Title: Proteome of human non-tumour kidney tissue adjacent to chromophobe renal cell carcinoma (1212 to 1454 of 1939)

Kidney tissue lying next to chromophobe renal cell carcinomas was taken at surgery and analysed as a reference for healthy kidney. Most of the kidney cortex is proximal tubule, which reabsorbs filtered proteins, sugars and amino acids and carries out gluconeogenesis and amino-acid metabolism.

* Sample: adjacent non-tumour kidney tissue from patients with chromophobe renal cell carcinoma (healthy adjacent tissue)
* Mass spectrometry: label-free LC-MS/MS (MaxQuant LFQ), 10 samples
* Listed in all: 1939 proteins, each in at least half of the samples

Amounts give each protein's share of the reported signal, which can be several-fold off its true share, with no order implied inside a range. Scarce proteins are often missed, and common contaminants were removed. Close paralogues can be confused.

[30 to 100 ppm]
* Cytosolic acyl coenzyme A thioester hydrolase (ACOT7)
* Allograft inflammatory factor 1-like (AIF1L)
* THO complex subunit 4 (ALYREF)
* Aminomethyltransferase, mitochondrial (AMT)
* AP-1 complex subunit gamma-1 (AP1G1)
* ADP-ribosylation factor 4 (ARF4)
* Branched-chain-amino-acid aminotransferase, mitochondrial (BCAT2)
* 3'(2'),5'-bisphosphate nucleotidase 1 (BPNT1)
* Calumenin (CALU)
* CD9 antigen (CD9)
* Hsp90 co-chaperone Cdc37 (CDC37)
* Cadherin-13 (CDH13)
* Cofilin-2 (CFL2)
* Cingulin-like protein 1 (CGNL1)
* Cytochrome c oxidase assembly factor 4 homolog, mitochondrial (COA4)
* Collagen alpha-1(XV) chain (COL15A1)
* Protein CutA (CUTA)
* Cytochrome P450 4F2 (CYP4F2)
* Drebrin (DBN1)
* ATP-dependent RNA helicase DHX15 (DHX15)
* Disks large homolog 1 (DLG1)
* Dual specificity protein phosphatase 3 (DUSP3)
* Dynein light chain roadblock-type 1 (DYNLRB1)
* EH domain-containing protein 2 (EHD2)
* Eukaryotic translation initiation factor 1 (EIF1/EIF1B)
* Eukaryotic translation initiation factor 2 subunit 3 (EIF2S3/EIF2S3B)
* Eukaryotic translation initiation factor 3 subunit B (EIF3B)
* Echinoderm microtubule-associated protein-like 4 (EML4)
* Persulfide dioxygenase ETHE1, mitochondrial (ETHE1)
* Coagulation factor XIII A chain (F13A1)
* Fatty acid-binding protein, adipocyte (FABP4)
* Four and a half LIM domains protein 1 (FHL1)
* Ras GTPase-activating protein-binding protein 1 (G3BP1)
* GTP cyclohydrolase 1 feedback regulatory protein (GCHFR)
* Gamma-glutamylcyclotransferase (GGCT)
* Growth hormone-inducible transmembrane protein (GHITM)
* Glutaredoxin-related protein 5, mitochondrial (GLRX5)
* Guanine nucleotide-binding protein subunit alpha-11 (GNA11)
* Transmembrane glycoprotein NMB (GPNMB)
* Beta-glucuronidase (GUSB)
* Histidine--tRNA ligase, cytoplasmic (HARS1)
* Heme-binding protein 2 (HEBP2)
* Hexokinase-1 (HK1)
* Heterogeneous nuclear ribonucleoprotein H3 (HNRNPH3)
* Integrin alpha-6 (ITGA6)
* Immunoglobulin J chain (JCHAIN)
* Alpha-ketoglutarate dehydrogenase component 4 (KGD4)
* KH domain-containing, RNA-binding, signal transduction-associated protein 1 (KHDRBS1)
* Kinesin-1 heavy chain (KIF5B)
* Ragulator complex protein LAMTOR5 (LAMTOR5)
* Galectin-2 (LGALS2)
* Galectin-3-binding protein (LGALS3BP)
* Mitochondrial antiviral-signaling protein (MAVS)
* Methyl-CpG-binding protein 2 (MECP2)
* MICOS complex subunit MIC13 (MICOS13)
* Protein MIX23 (MIX23)
* Corrinoid adenosyltransferase MMAB (MMAB)
* Small ribosomal subunit protein mS22 (MRPS22)
* Metaxin-1 (MTX1)
* N-acetyl-D-glucosamine kinase (NAGK)
* Protein NDRG2 (NDRG2)
* NADH dehydrogenase [ubiquinone] 1 alpha subcomplex subunit 6 (NDUFA6)
* Protein Niban 2 (NIBAN2)
* Iron-sulfur cluster transfer protein NUBPL (NUBPL)
* Serine/threonine-protein kinase OSR1 (OXSR1)
* Platelet-activating factor acetylhydrolase IB subunit alpha2 (PAFAH1B2)
* Paralemmin-3 (PALM3)
* Pyridoxal kinase (PDXK)
* Astrocytic phosphoprotein PEA-15 (PEA15)
* Peroxisomal trans-2-enoyl-CoA reductase (PECR)
* Polymeric immunoglobulin receptor (PIGR)
* NADPH--cytochrome P450 reductase (POR)
* Proteasome subunit beta type-6 (PSMB6)
* 26S proteasome regulatory subunit 6B (PSMC4)
* Prothymosin alpha (PTMA)
* mRNA export factor RAE1 (RAE1)
* Serine hydrolase RBBP9 (RBBP9)
* Retinol dehydrogenase 13 (RDH13)
* Large ribosomal subunit protein eL14 (RPL14)
* Large ribosomal subunit protein eL15 (RPL15)
* Large ribosomal subunit protein uL22 (RPL17)
* Large ribosomal subunit protein eL18 (RPL18)
* Small ribosomal subunit protein uS9 (RPS16)
* Small ribosomal subunit protein eS25 (RPS25)
* Ribosomal protein eS27-like (RPS27L)
* Selenocysteine lyase (SCLY)
* Retinoid-inducible serine carboxypeptidase (SCPEP1)
* Secernin-1 (SCRN1)
* Vesicle-trafficking protein SEC22b (SEC22B)
* Selenide, water dikinase 2 (SEPHS2)
* Corticosteroid-binding globulin (SERPINA6)
* Heparin cofactor 2 (SERPIND1)
* Splicing factor 3A subunit 1 (SF3A1)
* Solute carrier family 22 member 6 (SLC22A6)
* Solute carrier family 23 member 1 (SLC23A1)
* Electrogenic aspartate/glutamate antiporter SLC25A12, mitochondrial (SLC25A12)
* Sodium/mannose cotransporter SLC5A10 (SLC5A10)
* Large neutral amino acids transporter small subunit 2 (SLC7A8)
* NHP2-like protein 1 (SNU13)
* Sorting nexin-1 (SNX1)
* Spectrin beta chain, non-erythrocytic 2 (SPTBN2)
* Serine/arginine-rich splicing factor 2 (SRSF2)
* Translocon-associated protein subunit delta (SSR4)
* Serine-threonine kinase receptor-associated protein (STRAP)
* Protein SGT1 homolog (SUGT1)
* Sulfotransferase 1A1 (SULT1A1/SULT1A2)
* Inactive C-alpha-formylglycine-generating enzyme 2 (SUMF2)
* Cytochrome c oxidase assembly protein COX16 homolog, mitochondrial (SYNJ2BP-COX16)
* Threonine synthase-like 1 (THNSL1)
* Mitochondrial import inner membrane translocase subunit TIM50 (TIMM50)
* Tight junction protein 1 (TJP1)
* Transmembrane emp24 domain-containing protein 9 (TMED9)
* Target of Myb1 membrane trafficking protein (TOM1)
* Thioredoxin, mitochondrial (TXN2)
* Thioredoxin reductase 2, mitochondrial (TXNRD2)
* Ubiquitin-conjugating enzyme E2 D2 (UBE2D2/UBE2D3)
* Beta-ureidopropionase (UPB1)
* Cytochrome b-c1 complex subunit 9 (UQCR10)
* WASH complex subunit 2A (WASHC2A/WASHC2C)

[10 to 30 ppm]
* ATP-binding cassette sub-family D member 3 (ABCD3)
* sn-1-specific diacylglycerol lipase ABHD11 (ABHD11)
* Complex I assembly factor ACAD9, mitochondrial (ACAD9)
* Long-chain specific acyl-CoA dehydrogenase, mitochondrial (ACADL)
* Acetyl-CoA acetyltransferase, cytosolic (ACAT2)
* 2-amino-3-carboxymuconate-6-semialdehyde decarboxylase (ACMSD)
* Glycogen debranching enzyme (AGL)
* Retinal dehydrogenase 2 (ALDH1A2)
* Apolipoprotein C-I (APOC1)
* Coatomer subunit delta (ARCN1)
* ADP-ribosylation factor-like protein 3 (ARL3)
* Actin-related protein 2/3 complex subunit 1A (ARPC1A)
* Actin-related protein 2/3 complex subunit 2 (ARPC2)
* 2-oxoisovalerate dehydrogenase subunit beta, mitochondrial (BCKDHB)
* Barttin (BSND)
* C4b-binding protein alpha chain (C4BPA)
* Complement component C8 alpha chain (C8A)
* Calcium/calmodulin-dependent protein kinase type II subunit delta (CAMK2D)
* Peripheral plasma membrane protein CASK (CASK)
* Caveolin-1 (CAV1)
* CD81 antigen (CD81)
* Cadherin-related family member 2 (CDHR2)
* Complement factor I (CFI)
* Calcineurin B homologous protein 1 (CHP1)
* Cytoskeleton-associated protein 4 (CKAP4)
* Tetranectin (CLEC3B)
* ATP-dependent Clp protease proteolytic subunit, mitochondrial (CLPP)
* Protein canopy homolog 2 (CNPY2)
* COP9 signalosome complex subunit 2 (COPS2)
* Copine-3 (CPNE3)
* CXXC motif containing zinc binding protein (CZIB)
* ATP-dependent RNA helicase DDX3X (DDX3X/DDX3Y)
* Peroxisomal 2,4-dienoyl-CoA reductase [(3E)-enoyl-CoA-producing] (DECR2)
* Dehydrogenase/reductase SDR family member 1 (DHRS1)
* Dehydrogenase/reductase SDR family member 7 (DHRS7)
* Dematin (DMTN)
* DnaJ homolog subfamily A member 3, mitochondrial (DNAJA3)
* 116 kDa U5 small nuclear ribonucleoprotein component (EFTUD2)
* Eukaryotic translation initiation factor 2 subunit 1 (EIF2S1)
* Eukaryotic translation initiation factor 3 subunit F (EIF3F)
* Eukaryotic translation initiation factor 4B (EIF4B)
* Eukaryotic translation initiation factor 6 (EIF6)
* Elongin-C (ELOC)
* Enolase-phosphatase E1 (ENOPH1)
* Epithelial cell adhesion molecule (EPCAM)
* Constitutive coactivator of PPAR-gamma-like protein 1 (FAM120A)
* Bis(5'-adenosyl)-triphosphatase (FHIT)
* Galactose-1-phosphate uridylyltransferase (GALT)
* Glia maturation factor beta (GMFB)
* Golgi reassembly-stacking protein 2 (GORASP2)
* General transcription factor II-I (GTF2I)
* Heme oxygenase 1 (HMOX1)
* Hippocalcin-like protein 1 (HPCAL1)
* E3 ubiquitin-protein ligase HUWE1 (HUWE1)
* Insulin-like growth factor-binding protein 7 (IGFBP7)
* Immunoglobulin heavy variable 3-7 (IGHV3-7/IGHV3-21/IGHV3-48/…)
* 2-hydroxyacyl-CoA lyase 2 (ILVBL)
* Inositol monophosphatase 1 (IMPA1)
* Importin-5 (IPO5)
* IST1 homolog (IST1)
* Inositol-3-phosphate synthase 1 (ISYNA1)
* Ladinin-1 (LAD1)
* Ragulator complex protein LAMTOR1 (LAMTOR1)
* Leucine--tRNA ligase, cytoplasmic (LARS1)
* LIM domain and actin-binding protein 1 (LIMA1)
* Alpha-2-macroglobulin receptor-associated protein (LRPAP1)
* Leucine-rich repeat flightless-interacting protein 1 (LRRFIP1)
* Methionine--tRNA ligase, cytoplasmic (MARS1)
* NAD-dependent malic enzyme, mitochondrial (ME2)
* Myosin phosphatase Rho-interacting protein (MPRIP)
* Small ribosomal subunit protein uS14m (MRPS14)
* 5-formyltetrahydrofolate cyclo-ligase (MTHFS)
* NADH dehydrogenase [ubiquinone] 1 beta subcomplex subunit 7 (NDUFB7)
* NADH dehydrogenase [ubiquinone] 1 subunit C2 (NDUFC2)
* NADH dehydrogenase [ubiquinone] iron-sulfur protein 7, mitochondrial (NDUFS7)
* Protein NipSnap homolog 3A (NIPSNAP3A)
* Nuclear migration protein nudC (NUDC)
* Nuclear mitotic apparatus protein 1 (NUMA1)
* Oxysterol-binding protein 1 (OSBP)
* Paralemmin-1 (PALM)
* 28 kDa heat- and acid-stable phosphoprotein (PDAP1)
* Programmed cell death protein 6 (PDCD6)
* Prefoldin subunit 2 (PFDN2)
* Phytanoyl-CoA dioxygenase, peroxisomal (PHYH)
* Phytanoyl-CoA dioxygenase domain-containing protein 1 (PHYHD1)
* Presequence protease, mitochondrial (PITRM1)
* Pleckstrin homology domain-containing family A member 5 (PLEKHA5)
* Serum paraoxonase/arylesterase 1 (PON1)
* Periostin (POSTN)
* Serine/threonine-protein phosphatase 5 (PPP5C)
* cAMP-dependent protein kinase catalytic subunit beta (PRKACB)
* cAMP-dependent protein kinase type I-alpha regulatory subunit (PRKAR1A)
* Phosphoserine phosphatase (PSPH)
* Ras-related protein Rab-18 (RAB18)
* Ribokinase (RBKS)
* Oligoribonuclease, mitochondrial (REXO2)
* Ribulose-phosphate 3-epimerase (RPE)
* Large ribosomal subunit protein eL13 (RPL13)
* Large ribosomal subunit protein uL6 (RPL9)
* Small ribosomal subunit protein eS8 (RPS8)
* Serine--tRNA ligase, mitochondrial (SARS2)
* Thialysine N-epsilon-acetyltransferase (SAT2)
* SERPINE1 mRNA-binding protein 1 (SERBP1)
* Sedoheptulokinase (SHPK)
* Solute carrier family 22 member 2 (SLC22A2)
* Small nuclear ribonucleoprotein Sm D3 (SNRPD3)
* Sorting nexin-6 (SNX6)
* Sorbin and SH3 domain-containing protein 1 (SORBS1)
* Serine/arginine-rich splicing factor 3 (SRSF3)
* Stathmin (STMN1)
* Syntaxin-3 (STX3)
* Synaptopodin (SYNPO)
* TAR DNA-binding protein 43 (TARDBP)
* Threonine--tRNA ligase 1, cytoplasmic (TARS1)
* Very-long-chain enoyl-CoA reductase (TECR)
* Thiol S-methyltransferase TMT1B (TMT1B)
* Quinone oxidoreductase PIG3 (TP53I3)
* Thiosulfate:glutathione sulfurtransferase (TSTD1)
* Twinfilin-1 (TWF1)
* Splicing factor U2AF 65 kDa subunit (U2AF2)
* Ubiquilin-1 (UBQLN1)
* Uridine 5'-monophosphate synthase (UMPS)
* Valine--tRNA ligase (VARS1)
* Y-box-binding protein 1 (YBX1)